== ABHD6 (Monoacylglycerol lipase ABHD6) in Bos taurus ==

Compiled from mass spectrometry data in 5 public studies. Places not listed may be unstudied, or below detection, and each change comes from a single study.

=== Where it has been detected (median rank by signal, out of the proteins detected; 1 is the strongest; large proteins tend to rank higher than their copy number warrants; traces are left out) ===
- rumen epithelium; #1300 of 3000 (1 study)
- testis; #2900 of 4400 (1 study)
- kidney; #3500 of 5200 (1 study)

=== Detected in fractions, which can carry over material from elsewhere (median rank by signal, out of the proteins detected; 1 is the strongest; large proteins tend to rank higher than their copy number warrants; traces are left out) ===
- rod outer segments, membranes; #240 of 2900 (1 study)

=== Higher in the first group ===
- estrous cycle day 8-12 vs day 5-7, in corpus luteum of German Fleckvieh dairy cows: 3.9-fold (n=8)